# Equus caballus RPL27 (ribosomal protein L27)

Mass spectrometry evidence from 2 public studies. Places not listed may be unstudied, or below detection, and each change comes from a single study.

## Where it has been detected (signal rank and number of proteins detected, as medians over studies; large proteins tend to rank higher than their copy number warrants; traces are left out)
- right ventricle [#640 of 4600 (1 study)]
- right atrium [#660 of 4800 (1 study)]
- left ventricle [#650 of 4500 (1 study)]
- left atrium [#710 of 4500 (1 study)]
- dental pulp [#420 of 880 (1 study)]